== Candida albicans orf19.8332, Programmed cell death protein 5 [A0A1D8PT84] ==

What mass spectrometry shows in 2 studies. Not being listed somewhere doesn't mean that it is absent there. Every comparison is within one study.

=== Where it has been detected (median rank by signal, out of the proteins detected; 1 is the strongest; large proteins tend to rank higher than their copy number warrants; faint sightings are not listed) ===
cultured cells: rank 1400 of 3300 (1 study)
bone marrow-derived macrophages (Mus musculus with Candida albicans): rank 5500 of 9300 (1 study)

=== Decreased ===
Spider medium vs YNB minimal medium — Candida albicans SC5314 cells — 1.9× (n=4)